ATAD3B (ATPase family AAA domain-containing protein 3B) in Homo sapiens (entries 1 to 270 of 540)

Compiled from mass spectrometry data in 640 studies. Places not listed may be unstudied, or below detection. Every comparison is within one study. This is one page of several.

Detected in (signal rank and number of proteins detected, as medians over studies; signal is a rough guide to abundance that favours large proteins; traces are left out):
MKN45 cells: no. 93 of 2400 (1 study)
naive pluripotent stem cells: no. 140 of 4300 (1 study)
small airway: no. 120 of 2600 (1 study)
germinal vesicle oocytes: no. 210 of 6000 (1 study)
2-cell embryo: no. 220 of 6100 (1 study)
RH36 cells: no. 200 of 4300 (1 study)
NUGC-4 cells: no. 200 of 2300 (1 study)
blastocyst: no. 340 of 5800 (1 study)
fibroblasts (Homo sapiens with Human betaherpesvirus 5): no. 370 of 6900 (1 study)
HFFF2 cells (Homo sapiens with Human betaherpesvirus 5): no. 370 of 6800 (1 study)
urothelial cells (Homo sapiens with BK polyomavirus): no. 430 of 7500 (1 study)
foreskin fibroblasts: no. 440 of 7200 (1 study)
KM12C cells: no. 430 of 6800 (1 study)
urothelial cells: no. 470 of 7500 (1 study)
SU-DIPGXIII cells: no. 280 of 2600 (1 study)
HUVEC-CS cells: no. 430 of 5900 (1 study)
gastric cancer cell lines: no. 500 of 7500 (1 study)
KM12SM cells: no. 480 of 6700 (1 study)
renal proximal tubular epithelial cells: no. 550 of 7500 (1 study)
embryoid bodies: no. 550 of 7200 (1 study)
Huh7 cells (Homo sapiens with Severe acute respiratory syndrome coronavirus 2): no. 500 of 5900 (2 studies, 270 to 730)
renal proximal tubular epithelial cells (Homo sapiens with BK polyomavirus): no. 570 of 7500 (1 study)
OV231 cells: no. 570 of 7200 (1 study)
SW1463 cells: no. 630 of 8600 (1 study)
UM-UC-3 cells: no. 520 of 5200 (1 study)
HFFF-TERT fibroblasts (Homo sapiens with Human betaherpesvirus 5): no. 620 of 7000 (2 studies, 380 to 860)
honeycomb cyst airway: no. 440 of 3500 (1 study)
KCNR cells: no. 720 of 8700 (1 study)
Mast97 cells: no. 750 of 8700 (1 study)
BE(2)-C cells: no. 690 of 7400 (1 study)
fibroblasts (Homo sapiens with human cytomegalovirus): no. 650 of 6600 (1 study)
HaCaT cells (Homo sapiens with Human alphaherpesvirus 1): no. 620 of 5800 (1 study)
HFE145 cells: no. 400 of 2400 (1 study)
patient-derived tumoroids: no. 670 of 6600 (1 study)
HD-MB03 cells: no. 550 of 4300 (2 studies, 400 to 700)
PSN1 cells: no. 790 of 8900 (1 study)
293T cells (Homo sapiens with Severe acute respiratory syndrome coronavirus 2): no. 750 of 7600 (1 study)
HFFF2 cells: no. 700 of 6700 (1 study)
RD cells: no. 770 of 7700 (2 studies, 310 to 1200)
H460 cells: no. 610 of 4800 (2 studies, 250 to 970)
H1299 cells: no. 770 of 7500 (2 studies, 620 to 920)
A375R cells: no. 670 of 5600 (1 study)
trophoblast stem cells: no. 630 of 4400 (1 study)
PEO1 cells: no. 760 of 6300 (1 study)
HSMM-C3 cells: no. 620 of 4100 (1 study)
PC-3 and PC-3M cells: no. 500 of 2600 (1 study)
HK-2 cells (Homo sapiens with Severe acute respiratory syndrome coronavirus 2): no. 650 of 4300 (1 study)
epithelium overlying fibroblastic foci: no. 510 of 2500 (1 study)
MAST109 cells: no. 950 of 8700 (1 study)
fibroblasts (Homo sapiens with Murine respirovirus): no. 870 of 7300 (1 study)
fibroblasts: no. 840 of 6800 (5 studies, 270 to 3200)
HEK293 Flp-In cells: no. 950 of 8400 (1 study)
451Lu cells: no. 670 of 4000 (1 study)
SCC-25 cells: no. 620 of 3300 (1 study)
KM12 cells: no. 820 of 5500 (2 studies, 360 to 1300)
SW620 cells: no. 940 of 6700 (4 studies, 520 to 2500)
143B cells: no. 810 of 4500 (1 study)
Calu-3 cells: no. 1000 of 7400 (1 study)
low-grade serous ovarian cancer cells: no. 700 of 3400 (1 study)
trophectoderm-like cells: no. 1100 of 8600 (1 study)
MFM223 and MDA-MB-231 cells: no. 1000 of 6900 (1 study)
LM3 cells: no. 890 of 5300 (1 study)
WPMY-1 cells: no. 680 of 3100 (1 study)
bile duct: no. 830 of 4600 (1 study)
Ramos cells: no. 1000 of 6600 (3 studies, 970 to 3100)
1321N1 cells: no. 1300 of 11000 (1 study)
embryo: no. 460 of 1200 (1 study)
HMy2.C1R cells: no. 1200 of 7700 (1 study)
HFFF-TERT fibroblasts (Homo sapiens with Vaccinia virus): no. 1100 of 6900 (2 studies, 690 to 1600)
SK-MEL-28 cells: no. 1100 of 7000 (2 studies, 980 to 1300)
CD4+ T cells: no. 1200 of 7700 (3 studies, 440 to 4000)
SEM cells: no. 1200 of 8100 (1 study)
Flp-In T-REx 293 cells: no. 1300 of 8300 (1 study)
Huh7 cells: no. 1200 of 7300 (10 studies, middle half 660 to 2100)
HSC-6 cells: no. 820 of 3200 (1 study)
HFFF-TERT fibroblasts: no. 1200 of 6900 (2 studies, 750 to 1600)
HPAC cells: no. 1200 of 6100 (1 study)
alveoli: no. 560 of 1400 (1 study)
AsPC-1 cells: no. 1200 of 6700 (1 study)
MIA PaCa-2 cells: no. 1200 of 5600 (8 studies, middle half 760 to 1400)
BT-549 cells: no. 1300 of 7200 (2 studies, 520 to 2200)
K029A cells: no. 1300 of 6600 (1 study)
SU.86.86 cells: no. 1400 of 7900 (1 study)
OV81.2 cells: no. 1400 of 7200 (1 study)
Huh7 xenograft tumor (Homo sapiens with Mus musculus): no. 1100 of 4400 (1 study)
293T cells: no. 1200 of 5400 (2 studies, 730 to 1700)
embryonic stem cells: no. 1400 of 7100 (6 studies, 420 to 3400)
liver microtissues: no. 600 of 1300 (1 study)
C3A cells: no. 990 of 3400 (1 study)
OVCAR-8 cells: no. 1300 of 6300 (2 studies, 630 to 2100)
maternal-fetal contact region: no. 600 of 1200 (1 study)
N/TERT keratinocytes: no. 1200 of 4700 (1 study)
KYSE-270 cells: no. 1600 of 8300 (1 study)
Caco-2 cells: no. 1500 of 6800 (3 studies, 280 to 2700)
dermal microvascular endothelial cells: no. 1500 of 6700 (2 studies, 360 to 2600)
Huh7 cells (Homo sapiens with MERS coronavirus): no. 1500 of 6900 (1 study)
brainstem organoids: no. 1000 of 3000 (1 study)
T24 cells: no. 1400 of 5700 (3 studies, 1200 to 2400)
leukemic stem/progenitor cells: no. 1700 of 7800 (1 study)
mobilized peripheral blood CD34+ cells: no. 1700 of 8300 (1 study)
BT40 cells: no. 1300 of 4600 (1 study)
MD55A3 cells: no. 1700 of 7700 (1 study)
RKO cells: no. 1400 of 5600 (8 studies, middle half 450 to 1700)
cancer cell lines: no. 1600 of 6900 (2 studies, 730 to 2500)
A375 cells: no. 1500 of 6000 (13 studies, middle half 1400 to 2300)
HEK293 cells: no. 1500 of 6100 (37 studies, middle half 1100 to 2500)
prostate cancer cells: no. 1700 of 7100 (3 studies, 310 to 2100)
K562 cells: no. 1600 of 6100 (21 studies, middle half 1000 to 2500)
MO3.13 cells: no. 840 of 1700 (4 studies, 720 to 1800)
HEK293T cells: no. 1500 of 5700 (32 studies, middle half 1100 to 2300)
LX-2 cells: no. 1800 of 7300 (2 studies, 400 to 3100)
induced pluripotent stem cells: no. 1800 of 7800 (13 studies, middle half 1200 to 2600)
LUHMES cells: no. 1400 of 4700 (2 studies, 1100 to 1800)
Huh-7 Lunet cells: no. 1100 of 2700 (1 study)
OVCAR-3 cells: no. 1900 of 8700 (2 studies, 1700 to 2200)
SW1990 cells: no. 1800 of 7000 (1 study)
HAP1 cells: no. 1800 of 7000 (9 studies, middle half 500 to 1900)
LS180 cells: no. 2200 of 11000 (1 study)
THP-1 macrophages (Homo sapiens with Vaccinia virus): no. 1800 of 7200 (1 study)
differentiated neural progenitor cells: no. 1600 of 5900 (1 study)
N/TERT-1 keratinocytes: no. 1800 of 6900 (1 study)
trigeminal ganglion: no. 1000 of 2300 (1 study)
LN-229 cells: no. 1200 of 2900 (1 study)
HT-29 cells: no. 1900 of 7500 (5 studies, 220 to 2200)
AC16 cells (Homo sapiens with Severe acute respiratory syndrome coronavirus 2): no. 1500 of 4400 (1 study)
pluripotent stem cells: no. 1700 of 5600 (1 study)
1BR3-hTERT cells: no. 1900 of 7400 (1 study)
U-87 MG cells: no. 1900 of 7400 (3 studies, 530 to 2400)
CuFi-5 cells: no. 1400 of 3700 (1 study)
cultured breast cell line: no. 1900 of 6900 (1 study)
BEAS-2B cells: no. 1600 of 5200 (2 studies, 1400 to 1900)
PC-3 cells: no. 1900 of 6600 (6 studies, 1500 to 4800)
HT-1080 cells: no. 1800 of 6200 (4 studies, 470 to 2600)
head and neck squamous cell carcinoma tumor: no. 2200 of 9200 (1 study)
Patu-T cells: no. 1200 of 2800 (1 study)
HaCaT cells: no. 1800 of 5800 (5 studies, 650 to 3300)
SF188 cells: no. 1200 of 2800 (1 study)
LP-1 cells: no. 2100 of 8100 (1 study)
HepG2 cells: no. 1900 of 6700 (17 studies, middle half 1400 to 2600)
Huh7 cells (Homo sapiens with SARS coronavirus): no. 1900 of 6500 (1 study)
NCI-H838 cells: no. 1300 of 3100 (1 study)
left ventricle: no. 1900 of 6100 (2 studies, 900 to 2900)
bone marrow plasma cells: no. 1500 of 3900 (1 study)
HFFF-TERT fibroblasts (Homo sapiens with human cytomegalovirus): no. 1800 of 5800 (1 study)
heart left ventricle: no. 1800 of 5500 (1 study)
medulloblastoma: no. 2100 of 7200 (1 study)
VM-Cub-1 cells: no. 1200 of 2400 (1 study)
SK-MEL-239 cells: no. 1700 of 4700 (1 study)
SH-SY5Y cells: no. 2300 of 8000 (10 studies, middle half 1200 to 4100)
cardiac organoids: no. 1500 of 3400 (1 study)
breast tumor: no. 1800 of 4700 (2 studies, 670 to 2900)
U1 cells (Homo sapiens with Human immunodeficiency virus 1): no. 2100 of 6400 (1 study)
iPSC-derived macrophages: no. 2200 of 7200 (2 studies, 1600 to 2800)
skin: no. 1900 of 5400 (1 study)
THP-1 macrophages: no. 1900 of 5500 (3 studies, 1300 to 3000)
SK-BR-3 cells: no. 2000 of 5600 (3 studies, 1400 to 3700)
MOLT-4 cells: no. 2100 of 6100 (1 study)
MDA-MB-231 cells: no. 1800 of 4700 (17 studies, middle half 1300 to 3000)
HCT116 cells: no. 1900 of 5300 (27 studies, middle half 1400 to 2600)
SiHa cells (Homo sapiens with Human papillomavirus type 16): no. 1700 of 3900 (1 study)
MCF10A cells: no. 2200 of 6800 (6 studies, 1500 to 4700)
hepatocyte spheroids: no. 1500 of 3200 (1 study)
SW480 cells: no. 2200 of 6900 (7 studies, 570 to 4400)
trophectoderm stem cells: no. 1500 of 3000 (1 study)
proximal tubular epithelial cells: no. 2200 of 6400 (1 study)
iPSC-derived endothelial cells: no. 2300 of 6700 (1 study)
HL-60 cells: no. 2000 of 5400 (5 studies, 600 to 2800)
glioblastoma stem cells: no. 1400 of 2500 (1 study)
Huh1 cells: no. 2100 of 5900 (2 studies, 970 to 3300)
UPMD2 cells: no. 1600 of 3200 (1 study)
SK-N-SH cells (Homo sapiens with Severe acute respiratory syndrome coronavirus 2): no. 1900 of 4600 (1 study)
Panc-1 cells: no. 2300 of 6600 (5 studies, 820 to 2700)
bone marrow mesenchymal stem cells: no. 1800 of 4000 (1 study)
RPMI-8226 cells: no. 2200 of 6200 (2 studies)
pancreatic stellate cells: no. 1800 of 4200 (1 study)
bladder cancer cell lines: no. 2000 of 4900 (1 study)
SCaBER cells: no. 2100 of 5400 (1 study)
bronchial epithelial cells: no. 1700 of 3700 (3 studies, 160 to 3200)
HLE-B3 cells: no. 1900 of 4600 (1 study)
myotubes: no. 2000 of 4800 (1 study)
HepAD38 cells: no. 1900 of 4400 (1 study)
alveolar type 2 epithelial cells: no. 1500 of 2600 (1 study)
MOLM-13 cells: no. 2300 of 6600 (2 studies, 1700 to 3000)
BLM cells: no. 2500 of 7700 (1 study)
cerebral organoids: no. 2100 of 5100 (2 studies, 1400 to 2700)
Jurkat cells: no. 2200 of 5900 (6 studies, 1600 to 5200)
RPE1 cells: no. 2000 of 4600 (3 studies, 670 to 3000)
MEL202 R625G-DEG cells: no. 2600 of 7900 (1 study)
mesenchymal stem cells: no. 2000 of 4500 (2 studies, 1500 to 2400)
organotypic epidermis: no. 2400 of 6700 (1 study)
SK-N-BE(2)-C cells: no. 2000 of 4700 (1 study)
pericytes: no. 2400 of 6500 (1 study)
A1847 cells: no. 2000 of 4400 (1 study)
T-REx-293 cells: no. 2200 of 5200 (1 study)
U2OS cells: no. 2700 of 7800 (6 studies, 2300 to 5400)
cultured cancer cells: no. 2800 of 8300 (1 study)
monocyte-derived macrophages: no. 2400 of 6300 (2 studies, 810 to 4000)
ACH-3P cells: no. 1600 of 2600 (1 study)
MRC-5 cells: no. 1800 of 3500 (1 study)
DLD-1 cells: no. 2100 of 4600 (7 studies, 1200 to 4600)
Panc 10.05 cells: no. 2300 of 5500 (1 study)
iPSC-derived microglia: no. 2200 of 5000 (2 studies, 1100 to 3300)
TEX cells: no. 2500 of 6800 (1 study)
MelJuso cells: no. 1800 of 3400 (1 study)
H441 cells: no. 2700 of 7600 (3 studies, 1600 to 2900)
hTERT RPE-1 cells: no. 2800 of 7800 (2 studies, 2200 to 3300)
T cells: no. 2000 of 4200 (4 studies, 1900 to 2200)
NCI-H2030 cells: no. 2400 of 5600 (2 studies, 1500 to 3300)
iPSC-derived podocytes: no. 1800 of 3400 (1 study)
luminal progenitor cells: no. 2400 of 5800 (1 study)
SCC13 cells: no. 2100 of 4400 (1 study)
pericytes (Homo sapiens with Severe acute respiratory syndrome coronavirus 2): no. 2600 of 6500 (1 study)
OCI cells: no. 1700 of 2900 (1 study)
CD4+ CAR-T cells: no. 2300 of 5100 (1 study)
colorectal tumor: no. 3200 of 10000 (1 study)
pheochromocytoma cells: no. 1900 of 3600 (1 study)
22Rv1 cells: no. 2500 of 6000 (5 studies, 2100 to 4100)
A431 cells: no. 2900 of 7900 (3 studies, 1200 to 5000)
AGS cells: no. 2400 of 5300 (3 studies, 2200 to 2800)
EBC-1 cells: no. 2700 of 7100 (1 study)
endothelial colony forming cells: no. 3000 of 8300 (1 study)
OPM-2 cells: no. 3000 of 8100 (1 study)
H4 cells: no. 2400 of 5100 (1 study)
intrahepatic cholangiocarcinoma cell lines: no. 1700 of 2700 (1 study)
LNCaP cells: no. 2700 of 6400 (4 studies, 1800 to 3300)
Hs 578T cells: no. 2500 of 5800 (1 study)
fibroblastic foci: no. 1700 of 2700 (1 study)
OE33 cells: no. 2500 of 5500 (1 study)
A2780 cells: no. 2900 of 7600 (2 studies, 2800 to 3000)
SK-MEL-2 cells: no. 2700 of 6600 (1 study)
U-937 cells: no. 2700 of 6400 (3 studies, 1900 to 3600)
SW480 and SW620 cells: no. 2000 of 3700 (1 study)
LPS141 cells: no. 2800 of 6600 (1 study)
Capan-2 cells: no. 1700 of 2400 (1 study)
OECM-1 cells: no. 2800 of 6700 (1 study)
HK-2 cells: no. 2300 of 4600 (2 studies, 2000 to 2700)
Caco-2 cells (Homo sapiens with Severe acute respiratory syndrome coronavirus 2): no. 2500 of 5100 (4 studies, 1500 to 3600)
THP-1 cells: no. 2500 of 5300 (6 studies, 1100 to 3600)
A673 cells: no. 2700 of 5900 (2 studies, 1900 to 3500)
HUVEC: no. 2800 of 6300 (4 studies, 2000 to 4000)
OCI-AML3 cells: no. 1900 of 2900 (1 study)
UPMM3 cells: no. 2000 of 3200 (1 study)
induced neurons: no. 3000 of 7000 (4 studies, 2100 to 3400)
SaOS-2 cells: no. 3000 of 7000 (1 study)
GAMG cells: no. 3000 of 7000 (2 studies, 2800 to 3200)
Calu-3 cells (Homo sapiens with Severe acute respiratory syndrome coronavirus 2): no. 3100 of 7400 (2 studies, 1300 to 4900)
SNU-C5 cells (Homo sapiens with Escherichia coli): no. 3400 of 9100 (1 study)
cholangiocytes: no. 3100 of 7500 (1 study)
keratinocytes: no. 2400 of 4300 (3 studies, 1500 to 2900)
gingival fibroblasts (Homo sapiens with Human alphaherpesvirus 1): no. 2600 of 5200 (1 study)
imBMEP-A cells: no. 2100 of 3500 (1 study)
induced hepatocytes: no. 2800 of 5900 (1 study)
A549-ACE2 cells: no. 2600 of 5100 (1 study)
NCI-H929 cells: no. 3400 of 8500 (1 study)
HCCLM3 cells: no. 2800 of 5800 (1 study)
adrenal gland: no. 2900 of 6300 (1 study)
NT2-D1 cells: no. 2600 of 4800 (1 study)
pericytes (Homo sapiens with Human immunodeficiency virus 1 with Severe acute respiratory syndrome coronavirus 2): no. 3000 of 6500 (1 study)
KBM-7 cells: no. 3200 of 7500 (1 study)
RCC4 cells: no. 3000 of 6300 (1 study)
skin fibroblasts: no. 2500 of 4300 (2 studies, 2300 to 2600)
liver sinusoidal endothelial cells: no. 3100 of 6800 (1 study)
pancreatic cancer cells: no. 3000 of 6300 (3 studies, 1500 to 3500)
AMO-1 cells: no. 2400 of 3900 (2 studies, 1400 to 3400)
diffuse intrinsic pontine glioma cells: no. 2200 of 3300 (1 study)
valve interstitial cells: no. 3300 of 7600 (1 study)
SNU-C5 cells: no. 3400 of 8000 (1 study)
cancer-associated fibroblasts: no. 3100 of 6400 (1 study)
MV4-11 cells: no. 3200 of 7000 (4 studies, 1900 to 4900)
A549-ACE2 cells (Homo sapiens with Severe acute respiratory syndrome coronavirus 2): no. 2800 of 5200 (1 study)